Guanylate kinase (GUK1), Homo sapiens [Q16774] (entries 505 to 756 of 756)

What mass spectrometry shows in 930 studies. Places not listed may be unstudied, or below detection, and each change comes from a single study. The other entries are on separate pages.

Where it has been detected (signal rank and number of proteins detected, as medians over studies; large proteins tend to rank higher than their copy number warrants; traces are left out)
- SK-MEL-147 cells: no. 3900 of 8000 (1 study)
- differentiated neural progenitor cells: no. 3400 of 5900 (1 study)
- ES-2 cells: no. 3000 of 4800 (1 study)
- pancreatic stellate cells: no. 2900 of 4200 (1 study)
- SKM-1 cells: no. 3400 of 6000 (1 study)
- fibroblasts (Homo sapiens with Murine respirovirus): no. 3800 of 7300 (1 study)
- NCI-H1568 cells: no. 3800 of 7200 (1 study)
- THP-1 macrophages (Homo sapiens with Vaccinia virus): no. 3800 of 7200 (1 study)
- IGROV1 cells: no. 3200 of 5200 (1 study)
- NCI-H2030 cells: no. 3600 of 6500 (2 studies, 3200 to 3900)
- right atrium: no. 3200 of 5200 (2 studies, 3100 to 3400)
- LNCaP AI cells: no. 3700 of 6700 (1 study)
- 293T cells (Homo sapiens with Severe acute respiratory syndrome coronavirus 2): no. 3900 of 7600 (1 study)
- 293T cells: no. 3900 of 7600 (1 study)
- embryonic stem cells: no. 4100 of 8100 (4 studies, 2300 to 4700)
- ovarian carcinoma: no. 3000 of 4400 (1 study)
- KG-1a cells: no. 3500 of 6000 (1 study)
- pleura: no. 3400 of 5500 (1 study)
- UT-7 cells: no. 3500 of 5900 (1 study)
- OCI-Ly1 cells: no. 4000 of 7900 (1 study)
- iPSC-derived myoblasts: no. 3400 of 5700 (1 study)
- luminal progenitor cells: no. 3500 of 5800 (1 study)
- CD34+ hematopoietic stem/progenitor cells: no. 3800 of 7000 (1 study)
- adrenal gland: no. 3800 of 6900 (2 studies, 2400 to 5200)
- cancer cell lines: no. 3800 of 6900 (2 studies, 3200 to 4500)
- NCI-H23 cells: no. 3600 of 6100 (2 studies, 2400 to 4800)
- BT-20 cells: no. 3600 of 6000 (2 studies, 1900 to 5300)
- HFFF-TERT fibroblasts (Homo sapiens with human cytomegalovirus): no. 3500 of 5800 (1 study)
- MAST109 cells: no. 4300 of 8700 (1 study)
- iPSC-derived cardioids: no. 3200 of 4600 (1 study)
- SK-MEL-239 cells: no. 3200 of 4700 (1 study)
- HCT116 cells: no. 3800 of 6700 (15 studies, middle half 3500 to 3900)
- peripheral blood AML blasts: no. 3500 of 5500 (1 study)
- HEL92.1.7 cells: no. 3600 of 5800 (1 study)
- LPS141 cells: no. 4300 of 8200 (1 study)
- iPSC-derived cardiac cells: no. 3900 of 6800 (1 study)
- SK-N-SH cells (Homo sapiens with Severe acute respiratory syndrome coronavirus 2): no. 3200 of 4600 (1 study)
- HPAC cells: no. 3700 of 6100 (1 study)
- thoracic aorta: no. 3900 of 6800 (1 study)
- Mast97 cells: no. 4400 of 8700 (1 study)
- MM6 cells: no. 3700 of 5900 (1 study)
- VCaP cells: no. 4000 of 7100 (1 study)
- tumor: no. 3800 of 6200 (1 study)
- renal proximal tubular epithelial cells: no. 4200 of 7500 (1 study)
- LS1034 cells: no. 4300 of 7900 (1 study)
- peripheral blood leukemia cells: no. 3600 of 5600 (2 studies, 3300 to 3900)
- AMO-1 cells: no. 3500 of 5300 (1 study)
- OCI-AML5 cells: no. 3700 of 5900 (1 study)
- JJN-3 cells: no. 4500 of 8400 (1 study)
- KYSE-270 cells: no. 4400 of 8300 (1 study)
- Panc-1 cells: no. 4100 of 7200 (4 studies, 2900 to 4300)
- gastric cancer cell lines: no. 4200 of 7500 (1 study)
- U-937 cells: no. 3900 of 6400 (3 studies, 3700 to 4400)
- Huh7 cells (Homo sapiens with Severe acute respiratory syndrome coronavirus 2): no. 4300 of 7600 (1 study)
- RCC4 cells: no. 3900 of 6300 (1 study)
- HMC3 cells: no. 4500 of 8100 (2 studies, 4100 to 4900)
- NB4 cells: no. 3900 of 6000 (1 study)
- renal proximal tubular epithelial cells (Homo sapiens with BK polyomavirus): no. 4400 of 7500 (1 study)
- DKFZ-BT66 cells: no. 3800 of 5700 (1 study)
- LM2 cells: no. 4400 of 7400 (1 study)
- Mono-Mac-6 cells: no. 3900 of 6000 (1 study)
- ML-2 cells: no. 3900 of 5800 (1 study)
- PLB-985 cells: no. 4000 of 5900 (1 study)
- EOL-1 cells: no. 4000 of 5900 (1 study)
- hESC-derived organoids: no. 4500 of 7200 (1 study)
- ME-1 cells: no. 4000 of 5800 (1 study)
- U1 cells (Homo sapiens with Human immunodeficiency virus 1): no. 4300 of 6400 (1 study)
- neural stem cells: no. 4900 of 8400 (2 studies, 4400 to 5400)
- A549-hACE2 cells (Homo sapiens with Severe acute respiratory syndrome coronavirus 2): no. 4400 of 6700 (1 study)
- A549-hACE2 cells: no. 4400 of 6700 (1 study)
- SNU-423 cells: no. 4400 of 6600 (1 study)
- colon goblet cells: no. 4500 of 6800 (1 study)
- cultured cancer cells: no. 5000 of 8300 (1 study)
- BLM cells: no. 4800 of 7700 (1 study)
- patient-derived tumoroids: no. 4500 of 6600 (1 study)
- Caco-2 cells: no. 4700 of 7100 (2 studies, 4300 to 5000)
- A549 cells (Homo sapiens with Influenza A virus): no. 5200 of 8600 (3 studies, 3000 to 5800)
- liver sinusoidal endothelial cells: no. 4700 of 6800 (1 study)
- Caco-2 cells (Homo sapiens with Severe acute respiratory syndrome coronavirus 2): no. 5000 of 7400 (1 study)
- embryoid bodies: no. 5000 of 7200 (1 study)
- Flp-In T-REx 293 cells: no. 5300 of 8300 (1 study)

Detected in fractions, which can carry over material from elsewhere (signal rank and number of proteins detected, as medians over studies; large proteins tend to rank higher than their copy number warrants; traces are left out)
- retina, lysis buffer extract: no. 130 of 4400 (1 study)
- angular gyrus, sarkosyl-insoluble fraction: no. 210 of 7500 (1 study)
- retina, RIPA buffer extract: no. 350 of 4600 (1 study)
- retina, extracellular vesicles: no. 190 of 1300 (1 study)
- frontal cortex, sarkosyl-insoluble fraction: no. 370 of 2100 (1 study)
- cerebral cortex, insoluble fraction: no. 290 of 1200 (1 study)
- angular gyrus, Sarkosyl-soluble fraction: no. 550 of 4000 (1 study)
- engineered vascular tissue, ECM-enriched extract (guanidine): no. 870 of 7800 (1 study)
- HEK293F cells, sucrose cushion pellet: no. 530 of 2000 (1 study)
- K562 cells, mitochondria soluble fraction: no. 560 of 2200 (1 study)
- IMR-90 cells, soluble fraction: no. 1000 of 7100 (1 study)
- HEK293T cells, mitochondria: no. 720 of 2800 (2 studies, 710 to 730)
- K562 cells, mitochondria: no. 770 of 3100 (1 study)
- brain white matter, myelin: no. 940 of 4600 (1 study)
- KE-37 cells, centrosomes: no. 840 of 3000 (1 study)
- HEK293 cells, mitochondria: no. 950 of 3400 (5 studies, 360 to 2000)
- engineered vascular tissue, soluble extract: no. 1500 of 8100 (1 study)
- cerebral cortex, synaptoneurosomes: no. 1300 of 5400 (1 study)
- HEK293F cells, cytoplasm: no. 1500 of 5700 (1 study)

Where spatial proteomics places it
- mitochondrion: Flp-In 293 cells, MRC-5 cells, HFFF2 cells, fibroblasts, U2OS cells, liver, HEK293 cells, SGBS adipocytes, iNeurons

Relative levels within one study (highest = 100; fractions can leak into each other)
- autonomic ganglia cancer cell lines 100, prostate cancer cell lines 86, breast cancer cell lines 77, haematopoietic and lymphoid cancer cell lines 76, down to thyroid cancer cells 35
- MDA-MB-157 cells 100, HCC1419 cells 86, SUM149PT cells 75, HCC38 cells 70, down to CAL-51 cells 46
- SUM185PE cells 100, HCC2157 cells 68, MDA-MB-453 cells 55, MDA-MB-468 cells 50, down to MDA-MB-231 cells 39
- foreskin fibroblasts 100, embryoid bodies 41, induced pluripotent stem cells 31
- HT-29 cells 100, RKO cells 60, induced pluripotent stem cells 29
- foreskin fibroblasts 100, embryoid bodies 58, embryonic stem cells 47
- foreskin fibroblasts 100, embryoid bodies 59, embryonic stem cells 43
- SET-2 cells 100, KG-1 cells 93, SD-1 cells 77, Kasumi-1 cells 77, down to MV4-11 cells 30
- SH-4 cells 100, SK-MEL-3 cells 70, SK-MEL-1 cells 58, A375 cells 55, down to RPMI-7951 cells 40
- COG-LL-317 cells 100, KARPAS-45 cells 99, TALL-104 cells 90, MOLT-13 cells 89, down to LC4-1 cells 33
- TT cells 100, COR-L24 cells 84, SU.86.86 cells 22, KYSE-270 cells 17
- HUVEC 100, iPSC-derived endothelial cells 72, induced pluripotent stem cells 20
- Jurkat cells 100, SK-N-AS cells 86, HEK293T cells 42, CAL-33 cells 30
- SNU-182 cells 100, SNU-387 cells 42, PLC/PRF/5 cells 33, HuH-1 cells 27, down to HLE cells 14
- Jurkat cells 100, MCF7 cells 75, K562 cells 65, NCI-H1975 cells 64, down to BLM cells 24
- AsPC-1 cells 100, SW1990 cells 78, HPAC cells 60, MIA PaCa-2 cells 57, down to PANC-1 cells 20
- OVSAHO cells 100, KURAMOCHI cells 99, CaOV3 cells 97, SK-OV-3 cells 66, down to NIH:OVCAR-3 cells 32
- red blood cells 100, reticulocytes 77, bone marrow reticulocytes 26
- fractions of neural stem cells: cytosol 100, whole 91, nucleus 36
- K562 cells 100, NOMO-1 cells 44, MOLM-16 cells 39
- fractions of HEK293T cells: whole 100, microsomes 38, SEC61b-positive ER membrane vesicles 26

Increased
- 22Rv1 prostate cancer cells vs benign RWPE-1 cells, both in MEM — human 22Rv1 prostate cancer cells vs human RWPE-1 benign prostate epithelial cells — 2.3-fold (n=3)
- ITM2B knockdown vs control — migrasomes purified from human 786-O renal carcinoma cells — 1.6-fold (n=3)
- vemurafenib (24 h) vs untreated — human A375 melanoma cells — 1.7-fold (n=3)
- RTCB knockout vs non-targeting control, both pre-treated with interferon alpha — human A549 lung adenocarcinoma cells pre-treated with interferon alpha — quantified only in RTCB KO (n=4)
- doxycycline-induced EWSR1-FLI1 knockdown vs untreated — human A673 Ewing sarcoma cells with doxycycline-inducible EWSR1-FLI1 shRNA — 1.6-fold (n=3)
- day 70 vs day 0 of differentiation — human cerebral organoids derived from stem cells — 1.7-fold (n=4)
- day 120 vs day 0 of differentiation — human cerebral organoids derived from stem cells — 2.2-fold (n=4)
- interferon gamma (600 ng/ml, 48 h) vs DMSO vehicle control — colorectal cancer patient-derived organoid cells expanded in culture — 1.9-fold (n=3)
- neurons vs neural progenitor cells — cortical neurons differentiated from human induced pluripotent stem cells vs neural progenitor cells differentiated from human induced pluripotent stem cells — 2-fold (n=6)
- cortical organoids (IDMA medium) vs undifferentiated iPSCs — 10-week cortical organoids differentiated from human induced pluripotent stem cells vs human induced pluripotent stem cells (UCLiOO017-A-1 line) — 7.2-fold (n=3)
- cortical organoids (BrainPhys medium) vs undifferentiated iPSCs — 10-week cortical organoids differentiated from human induced pluripotent stem cells vs human induced pluripotent stem cells (UCLiOO017-A-1 line) — 5.6-fold (n=3)
- Torin vs DMSO — cultured human cells (FamB set) — 1.3-fold (n=4)
- 14 days of differentiation (PBS) vs undifferentiated — human neural stem cells differentiated in culture for 14 days vs human neural stem cells in culture — 1.9-fold (n=3)
- 30 days of differentiation vs undifferentiated stem cells — human neocortex-derived neuroepithelial stem cell cultures — 2.1-fold (n=3)
- 60 days of differentiation vs undifferentiated stem cells — human neocortex-derived neuroepithelial stem cell cultures — 2.2-fold (n=3)
- 90 days of differentiation vs undifferentiated stem cells — human neocortex-derived neuroepithelial stem cell cultures — 2.5-fold (n=3)
- 120 days of differentiation vs undifferentiated stem cells — human neocortex-derived neuroepithelial stem cell cultures — 3-fold (n=2)
- embryoid body differentiation vs undifferentiated stem cells — embryoid bodies differentiated from human HS980 embryonic stem cells vs human HS980 embryonic stem cells — 1.4-fold (n=3)
- polychromatophilic stage vs late basophilic stage — FACS-sorted erythroid cells from in vitro differentiation of human CD34+ hematopoietic stem and progenitor cells — 1.6-fold (n=4)
- IFNγ vs untreated — human HAP1 wild-type cells — 1.7-fold (n=3)
- gefitinib-resistant HCC827/GR vs parental HCC827 — human HCC827 lung adenocarcinoma cells — 2.4-fold (n=3)
- ATPAF1, ATPAF2 and FMC1 triple knockout vs wild type — mitoplasts from human HEK293 cells — 1.6-fold (n=2)
- chronic heat stress 39 °C for 4 days vs 37 °C, Hsp90α knockout — human HEK293T cells — 1.7-fold (n=3)
- chronic heat stress 39 °C for 4 days vs 37 °C, Hsp90β knockout — human HEK293T cells — 1.6-fold (n=3)
- day 11 vs day 7 of culture — human hematopoietic stem cells cultured ex vivo — 3-fold (n=4)
- sodium butyrate plus IL-5 (5 days) vs undifferentiated — human HL-60 clone 15 cells — 1.7-fold (n=4)
- narciclasine (24 h) vs DMSO — human HMC3 microglial cells — 1.8-fold (n=3)
- PHD2 and GSTP1 double knockout vs control — human HT29 colorectal cancer cells — 1.9-fold (n=3)
- ionizing radiation-induced senescence vs proliferating cells — human hTERT RPE-1 retinal pigment epithelial cells — 1.9-fold (n=4)
- day 7 vs day 0 of differentiation — human imBMEP-A immortalized bone marrow erythroid progenitor cells — 3.3-fold (n=8)
- Inflachromene (5 days) vs untreated — proliferative early-passage human IMR90 lung fibroblasts — 2-fold (n=3)
- induced hepatocytes vs iPSCs, both control — induced hepatocytes differentiated from human iPSCs in culture vs human induced pluripotent stem cells — 4.5-fold (n=5)
- Ngn2-induced neurons (18 days) vs hiPSCs — human hiPSC-derived Ngn2-induced neurons vs human hiPSCs — 9.1-fold (n=2)
- differentiation time point 10 vs time point 1 — human iPSC-derived NGN2-induced glutamatergic neurons — 4.2-fold (n=2)
- day 4 vs day 0 of neuronal differentiation — H9 human embryonic stem cells differentiating into induced neurons by NGN2 induction — 2.2-fold (n=2)
- day 6 vs day 0 of neuronal differentiation — H9 human embryonic stem cells differentiating into induced neurons by NGN2 induction — 2.3-fold (n=2)
- day 8 vs day 0 of neuronal differentiation — H9 human embryonic stem cells differentiating into induced neurons by NGN2 induction — 2.8-fold (n=2)
- day 10 vs day 0 of neuronal differentiation — H9 human embryonic stem cells differentiating into induced neurons by NGN2 induction — 3.2-fold (n=2)
- day 12 vs day 0 of neuronal differentiation — H9 human embryonic stem cells differentiating into induced neurons by NGN2 induction — 3.2-fold (n=2)
- 9 days of differentiation vs undifferentiated iPSCs — human iPSC-derived NGN2-induced glial-free excitatory neurons (igNeurons) differentiated from iPSCs — 3.9-fold (n=3)
- day 40 neurons vs undifferentiated iPSCs — human iPSC-derived NGN2-induced glial-free excitatory neurons (igNeurons) differentiated from iPSCs — 4.8-fold (n=3)
- day 7 of neuronal induction vs undifferentiated iPSCs — human iPSC-derived cells carrying doxycycline-inducible NGN2, cultured feeder-free — 5.1-fold (n=3)
- day 14 of neuronal induction vs undifferentiated iPSCs — human iPSC-derived cells carrying doxycycline-inducible NGN2, cultured feeder-free — 5.5-fold (n=3)
- day 60 vs day 5 of maturation, wild type — human iPSC-derived cardiomyocytes — 4.1-fold (n=3)
- day 60 vs day 5 of maturation, cTnC D65A mutant — human iPSC-derived cardiomyocytes — 3.5-fold (n=3)
- iPSC-derived endothelial cells (day 21) vs undifferentiated iPSCs — human iPSC-derived endothelial cells vs human induced pluripotent stem cells — 3.8-fold (n=3)
- day 17 of differentiation vs day 0 — human induced pluripotent stem cells differentiated into keratinocytes in culture — 3-fold (n=5)
- day 3 of neuronal differentiation vs undifferentiated iPSCs — human KOLF2.1J iPSCs differentiated into neurons in culture — 2.1-fold (n=5)
- day 7 of neuronal differentiation vs undifferentiated iPSCs — human KOLF2.1J iPSCs differentiated into neurons in culture — 1.9-fold (n=5)
- day 10 of neuronal differentiation vs undifferentiated iPSCs — human KOLF2.1J iPSCs differentiated into neurons in culture — 5.1-fold (n=5)
- day 14 of neuronal differentiation vs undifferentiated iPSCs — human KOLF2.1J iPSCs differentiated into neurons in culture — 8.1-fold (n=5); this study has 2 more such comparisons
- day 7 of differentiation vs day 0 iPSCs — human Ff-I01 iPSCs differentiated into hepatocyte-like cells in 2D culture — 1.7-fold (n=3)
- day 9 of differentiation vs day 0 iPSCs — human Ff-I01 iPSCs differentiated into hepatocyte-like cells in 2D culture — 1.9-fold (n=3)
- day 11 of differentiation vs day 0 iPSCs — human Ff-I01 iPSCs differentiated into hepatocyte-like cells in 2D culture — 2.4-fold (n=3)
- day 13 of differentiation vs day 0 iPSCs — human Ff-I01 iPSCs differentiated into hepatocyte-like cells in 2D culture — 3.9-fold (n=3); this study has 2 more such comparisons
- imatinib-resistant ImR vs parental K562, both drug-free — human K562 chronic myeloid leukemia cells and their imatinib-resistant derivative ImR — 1.7-fold (n=4)
- differentiation day 3 (72 h) vs proliferating myoblasts (day -1) — immortalized human KM155C25 skeletal muscle satellite cells — 1.5-fold (n=3)
- differentiation day 4 (96 h) vs proliferating myoblasts (day -1) — immortalized human KM155C25 skeletal muscle satellite cells — 1.7-fold (n=3)
- hepatocellular carcinoma tumor vs adjacent non-tumorous liver — immune cell-depleted cell pellets (tumor, hepatocyte and stromal cells) from liver tissue of patients with hepatocellular carcinoma — 1.7-fold (n=29)
- LNCaP prostate cancer cells vs benign RWPE-1 cells, both in MEM — human LNCaP prostate cancer cells vs human RWPE-1 benign prostate epithelial cells — 1.9-fold (n=3)
- compound T (48 h) vs DMSO — human LNCaP cells — 1.5-fold (n=3)
- STARD7 shRNA knockdown vs control shRNA — human MCF7 breast cancer cells — 1.6-fold (n=3)
- long-term estrogen-deprived (LTED) vs parental, both serum-starved and unstimulated — human MCF7 breast cancer cells — 1.7-fold (n=3)
- long-term estrogen deprivation vs parental regular medium — human MCF7 breast cancer cells — 1.6-fold (n=3)
- IFNγ (250 U/ml, 48 h) vs untreated — human MD55A3 melanoma cells — 2.8-fold (n=2)
- PLXNB2 siRNA knockdown vs control siRNA, both as clusters — human MDA-MB-231 breast cancer cells — 2.4-fold (n=3)
- cisplatin-resistant vs cisplatin-sensitive — human MDA-MB-231 triple-negative breast cancer cells — 1.7-fold (n=3)
- palbociclib (7 days) vs DMSO, in serum-containing medium — human MDA-MB-231 breast cancer cells — 2.3-fold (n=2)
- palbociclib (7 days) vs DMSO, serum-free medium for the last 24 h — human MDA-MB-231 breast cancer cells — 2.2-fold (n=3)
- palbociclib (7 days) vs DMSO — serum-free culture medium of human MDA-MB-231 breast cancer cells — 1.8-fold (n=3)
- formalin-fixed paraffin-embedded vs fresh frozen preservation — WHO grade I meningioma tumour tissue from patients — 3-fold (n=8)
- IFN-γ (24 h) vs no IFN-γ, both with negative control siRNA — human NCI-H1944 lung adenocarcinoma cells — 1.3-fold (n=3)
- IFN-γ (48 h) vs no IFN-γ, both with negative control siRNA — human NCI-H1944 lung adenocarcinoma cells — 1.6-fold (n=3)
- IFN-γ (24 h) vs no IFN-γ, both with PTP4A1 siRNA — human NCI-H1944 lung adenocarcinoma cells — 1.3-fold (n=3)
- IFN-γ (48 h) vs no IFN-γ, both with PTP4A1 siRNA — human NCI-H1944 lung adenocarcinoma cells — 1.6-fold (n=3)
- day 120 vs day 40 in hSYN1::dTomato+ neurons — hSYN1::dTomato-positive cells FACS-sorted from telencephalic organoids grown from human H9 dual reporter stem cells — 1.4-fold (n=3)
- MEK inhibitor (72 h) vs DMSO — human high-grade serous ovarian cancer cells — 1.6-fold (n=3)
- 5 uM brequinar (24 h) vs DMSO — human PaTu-8988T pancreatic cancer cells — 1.4-fold (n=3)
- PC3 prostate cancer cells vs benign RWPE-1 cells, both in MEM — human PC3 prostate cancer cells vs human RWPE-1 benign prostate epithelial cells — 3.7-fold (n=3)
- day 3 vs day 0 of neuronal induction, 2D culture — human ReNcell neural stem cells differentiated into neurons — 1.5-fold (n=2)
- day 8 vs day 0 of neuronal induction, 2D culture — human ReNcell neural stem cells differentiated into neurons — 2.3-fold (n=2)
- day 18 vs day 0 of neuronal induction, 2D culture — human ReNcell neural stem cells differentiated into neurons — 2.1-fold (n=2)
- HFrEF with right ventricular dysfunction vs non-failing donor hearts — right ventricular myocardium of human hearts — 1.7-fold (n=10)
- palbociclib 6 days vs 2 days — human RPE1 cells arrested in G1 with palbociclib — 1.4-fold (n=3)
- differentiated vs undifferentiated, wild type — human SH-SY5Y neuroblastoma cells — 1.8-fold (n=3)
- FT671 vs DMSO, undifferentiated — human SH-SY5Y neuroblastoma cells — 1.8-fold (n=3)
- retinoic acid then retinoic acid plus TPA in 3% FBS for 6 days vs undifferentiated — human SH-SY5Y neuroblastoma cells — 1.7-fold (n=3)
- differentiation for 10 days vs undifferentiated, wild type — human SH-SY5Y neuroblastoma cells — 2.1-fold (n=3)
- 2% DMSO vs N2B27 medium without DMSO — human naive pluripotent stem cells differentiated in 2D culture toward trophectoderm — 1.6-fold
- reconditioning with whole blood vs decellularized — tissue-engineered human veins — 3.1-fold (n=15)
- TA shRNA knockdown vs wild type (10 days) — human WaGa Merkel cell carcinoma cells — 2-fold (n=3)
- aging vs control — human WI-38 fibroblast cells — 1.7-fold

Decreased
- dBET6-resistant vs parental — human A1847 ovarian cancer cells — 2-fold (n=4)
- thalidomide-degrader-resistant vs parental — human A1847 ovarian cancer cells — 1.8-fold (n=4)
- EBV infection (2 days) vs uninfected — primary B cells isolated from human peripheral blood and cultured — 1.3-fold (n=3)
- bone marrow (immature) reticulocytes vs circulating reticulocytes — human bone marrow reticulocytes vs human circulating reticulocytes isolated from peripheral blood — 3.1-fold (n=4)
- c9+FTLD-TDP vs healthy control — brain tissue from human donors — 2.5-fold (n=10)
- BT-549 triple-negative breast cancer cells vs non-tumorigenic MCF-10A cells — human BT-549 breast cancer cells vs human MCF-10A breast epithelial cells — 4.9-fold (n=9)
- cerebral amyloid angiopathy vs non-demented controls (Braak 0-3) — frontal cortex tissue homogenates from human donors — 1.8-fold (n=5)
- MG132 (from 2 h after infection) vs no MG132, in vaccinia virus infection at 12 h — human HFFF-TERT fibroblasts — 1.3-fold (n=3)
- 50 µM mitragynine (24 h) vs DMSO vehicle — human HT-29 colorectal adenocarcinoma cells — 1.6-fold (n=5)
- iPSC 201B7 vs parental dermal fibroblasts — human induced pluripotent stem cells 201B7 vs human dermal fibroblasts HDF1388 in culture — 4-fold (n=3)
- aneurysm tissue without thrombus vs control aorta — infrarenal abdominal aorta tissue from human adults — 2.4-fold (n=5)
- lesional psoriasis skin vs healthy control skin — laser-microdissected inner epidermis (excluding stratum corneum) of human skin biopsies — 1.6-fold (n=8)
- chronic BRAF-inhibitor resistant vs parental, both DMSO-treated — human K029A melanoma cells — 1.8-fold (n=3)
- PMA vs untreated, in SNORD91A-inactivated cells — human K562 cells with SNORD91A gene inactivated — 1.8-fold (n=4)
- MDA-MB-231 triple-negative breast cancer cells vs non-tumorigenic MCF-10A cells — human MDA-MB-231 breast cancer cells vs human MCF-10A breast epithelial cells — 12-fold (n=9)
- fragile X syndrome vs control — neurons differentiated from human pluripotent stem cells — 1.5-fold (n=4)

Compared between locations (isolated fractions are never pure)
- embryonal carcinoma cells vs foreskin fibroblasts — Homo sapiens — 1.6-fold lower (n=3)
- anion exchange late peak vs protein extract — guanidine-HCl extracts of thoracic aortic aneurysm tissue from patients — 4.9-fold lower (n=4)
- density fraction 4 (endo-lysosomal-enriched EVs) vs fraction 1 (plasma membrane-enriched EVs) — extracellular vesicles isolated by density gradient from postmortem brain tissue of individuals with Alzheimer's disease — 2.6-fold higher (n=8)
- density fraction 8 vs fraction 1 — extracellular vesicles isolated by density gradient from postmortem brain tissue of individuals with Alzheimer's disease — 5-fold higher (n=5)
- isolated cerebral vessels vs bulk cortical tissue — cortical brain tissue of healthy adult humans — 3.9-fold lower (n=4)
- fibroblasts vs iPSCs — Homo sapiens — 3.2-fold higher (n=3)
- foreskin fibroblasts vs H9 embryonic stem cells — Homo sapiens — 2-fold higher (n=3)
- foreskin fibroblasts vs HS980 embryonic stem cells — Homo sapiens — 2.3-fold higher (n=3)
- nuclear fraction vs cytoplasmic fraction — Homo sapiens HEK293F cells — quantified only in cytoplasm input (n=4)
- microsomes vs cell lysate — human HEK293T cells expressing cleavable epitope-tagged SEC61b — 2.7-fold lower (n=3)
- HLE cells vs PH5CH hepatocytes — Homo sapiens — 1.9-fold lower (n=3)
- HT-29 cells vs iPSCs — Homo sapiens — 3.4-fold higher (n=3)
- HUVECs vs iPSCs — Homo sapiens — 5-fold higher (n=3)
- KURAMOCHI vs NIHOVCAR3 cells — Homo sapiens — 3.1-fold higher (n=6)
- nucleus vs whole cell input — human neural stem cells — 2.4-fold lower (n=4)
- nucleus vs cytosol — human neural stem cells — 2.7-fold lower (n=4)
- hSYN1::dTomato+ neurons vs SOX2::EGFP+ progenitors at day 40 — Homo sapiens — 1.5-fold higher (n=3)
- hSYN1::dTomato+ neurons vs SOX2::EGFP+ progenitors at day 60 — Homo sapiens — 1.6-fold higher (n=3)
- hSYN1::dTomato+ neurons vs SOX2::EGFP+ progenitors at day 90 — Homo sapiens — 1.4-fold higher (n=3)
- RKO cells vs iPSCs — Homo sapiens — 2.1-fold higher (n=3)
- skull vs pelvis — Homo sapiens — 1.5-fold higher (n=15)